**Small molecules in net-collected plankton biomass from eutrophic South Bohemian fishponds**

Plankton biomass was collected with a 20 µm net from the surface water of three hypertrophic fish-farming ponds in South Bohemia, Czech Republic, once a month across the growing season from April to September 2018. The freeze-dried biomass was extracted with aqueous methanol and analysed by reversed-phase LC-MS/MS. The study focused on cyanobacterial peptides such as microcystins and anabaenopeptins; the compounds listed here were named by matching fragment spectra against reference libraries.

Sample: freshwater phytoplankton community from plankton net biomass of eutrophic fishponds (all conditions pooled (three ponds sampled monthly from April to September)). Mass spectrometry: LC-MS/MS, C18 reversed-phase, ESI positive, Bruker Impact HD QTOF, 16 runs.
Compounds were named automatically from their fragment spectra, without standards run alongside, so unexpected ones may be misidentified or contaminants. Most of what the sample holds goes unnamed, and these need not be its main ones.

| compound | runs identified in |
| --- | --- |
| Phenylalanine | 14/16 |
| Tryptophan | 14/16 |
| Glycerophosphocholine | 9/16 |
| Loliolide | 9/16 |
| Tyrosine | 7/16 |
| Glu-Tyr | 4/16 |
| Arginine | 2/16 |
| Lumichrome | 2/16 |

The aromatic amino acids phenylalanine and tryptophan were matched in the most runs. Loliolide is a breakdown product of carotenoids such as fucoxanthin and is common in algal material, and lumichrome is a photodegradation product of riboflavin. The sample is a mixed community, so these compounds cannot be assigned to any one organism.